Tyrosyl-Tryptophan

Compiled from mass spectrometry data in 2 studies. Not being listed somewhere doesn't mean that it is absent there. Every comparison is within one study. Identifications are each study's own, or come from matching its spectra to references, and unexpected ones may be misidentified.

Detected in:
  cultured cells (Eggerthella lenta) | 1 study
  cultured cells (Fusobacterium nucleatum) | 1 study
  feces (Homo sapiens) | 1 study

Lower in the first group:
  anaerobic liquid cultures of Eggerthella lenta (cells and medium) | 48 h vs 6 h of growth in Mega-R medium | 2.8-fold (n=3)
  anaerobic liquid cultures of Fusobacterium nucleatum (cells and medium) | 48 h vs 6 h of growth in Mega medium | 3.2-fold (n=3)